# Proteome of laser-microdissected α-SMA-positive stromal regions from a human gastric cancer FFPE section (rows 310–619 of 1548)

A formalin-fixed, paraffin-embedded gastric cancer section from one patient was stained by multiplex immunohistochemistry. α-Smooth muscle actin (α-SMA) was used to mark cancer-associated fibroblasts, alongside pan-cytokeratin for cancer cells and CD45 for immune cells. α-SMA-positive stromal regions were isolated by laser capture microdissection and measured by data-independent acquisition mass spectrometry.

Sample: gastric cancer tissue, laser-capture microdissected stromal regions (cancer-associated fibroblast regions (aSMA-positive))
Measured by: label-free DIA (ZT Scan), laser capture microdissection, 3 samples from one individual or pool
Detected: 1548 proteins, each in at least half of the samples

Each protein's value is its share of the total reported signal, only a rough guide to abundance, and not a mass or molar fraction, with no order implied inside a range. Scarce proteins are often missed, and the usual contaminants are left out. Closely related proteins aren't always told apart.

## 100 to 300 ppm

A2ML1
ABHD14B
ACADVL
ACTR1A
ACTR2
ACTR3
ADK
AHSG
AK2
AKR1A1
AKR1B1
AKR1B15
AKR1C3
ALDH1B1
ALDH9A1
ALDOC
AP2M1
APMAP
APOA4
APOE
ARF4
ARHGAP1
ARHGDIB
ARPC2
ARPC5
ASAH1
ASS1
ATIC
ATM
ATP2A2
ATP5F1C
ATP5MF
ATP6V1A
BLMH
C1QB
C4A
C9
CALM1/CALM2/CALM3
CANX
CAP1
CAPG
CAPN2
CAPNS1
CAPNS2
CAPZA2
CAPZB
CAVIN1
CBR1
CCL19
CCT2
CCT3
CCT4
CCT5
CCT6A
CCT7
CCT8
CDC5L
CNDP2
CNN3
COL15A1
COL8A2
COPB2
CORO1B
COTL1
CPA3
CPA4
CPNE1
CPSF6
CREG1
CS
CSRP2
CST6
DAD1
DCN
DDX1
DERL1
DHX9
DLAT
DMBT1
DNM2
DNPH1
DYNC1H1
ECM1
EEF1D
EFEMP2
EHD2
EIF3E
EIF4A1
EIF4B
EIF5A
EPHX1
EPPK1
EPRS1
ERP44
EZR
FBLN2
FERMT2
FGA
FGG
FLII
FLNC
FTL
G6PD
GDPD3
GGH
GLO1
GLRX
GLS
GLUD1
GM2A
GMPS
GOT2
GPI
GPX3
GSR
GSTO1
GSTP1
GUCY1A1
H1-5
H2AZ1/H2AZ2
H2BC20P/H2BC19P
HADH
HADHA
HAL
HBD
HDLBP
HEXB
HINT1
HLA-A
HLA-B
HLA-DRB1
HNRNPK
HNRNPL
HP1BP3
HSD17B4
HSP90AA1
HSPB6
HTRA1
IDH1
IGHV3-9/IGHV3-43D
IGKV2-28/IGKV2D-28
IGLV1-47
IGLV3-19
ILK
IMPDH2
ISLR
ITGB1
ITIH2
KANK2
KNG1
KPNB1
LAMP1
LANCL1
LASP1
LCN2
LIMS1
LMAN2
LMCD1
LMNB1
LMOD1
LOXL1
LRPPRC
LTBP4
MAOB
MMP23B
MUC5B
MYLK
MYO1D
NAGK
NCCRP1
NDUFA13
NES
NID1
NME1
NME2
NPM1
NPNT
OGDH
OXSR1
P4HB
PA2G4
PABPC1
PAFAH1B2
PCBP1
PCMT1
PCOLCE
PCYOX1
PDCD6
PDCD6IP
PDHA1
PDIA4
PDIA6
PDLIM3
PDLIM5
PEPD
PGAM1
PGD
PGM1
PGM2
PHB2
PHGDH
PKP1
POSTN
PPA1
PPP2R1A
PRDX5
PSMA6
PSMB1
PSMB2
PSMB3
PSMB4
PSMB6
PSMB7
PSMD11
PTBP1
PTGIS
PYGL
RAB11B
RAB5A
RAB7A
RAC2
RAN
RIPOR2
RNH1
RNPEP
RPL10A
RPL14
RPL15
RPL18
RPL18A
RPL23
RPL26/RPL26L1
RPL27A
RPL30
RPL34
RPL35A
RPL38
RPL7
RPN1
RPS11
RPS18
RPS2
RPS20
RPS5
RPS6
RRAS
RRBP1
RSU1
RTN4
SAMHD1
SAR1B
SBDS
SEC11A
SELENBP1
SEPTIN2
SERPINA12
SERPINB6
SERPINB8
SERPING1
SERPINH1
SFXN3
SH3BGRL3
SHMT2
SLC25A24
SND1
SNRPD2
SNRPD3
SNX3
SOD1
SON
SPCS2
SPTAN1
SRI
SRPX
SRSF2
SRSF3
SRSF7
SSR1
STAT1
STIP1
STT3A
SYNE1
SYNPO2
TALDO1
TAPBP
TCP1
TES
THY1
TKT
TNC
TNS1
TNXB
TPM3
TPP1
TPR
TSN
TTR
TUBA4A
UBA1
UBE2N
UBE2V1
UQCRC1
VAT1
VDAC1
VPS35
XRCC6
YWHAE
YWHAZ
ZG16B
ZYX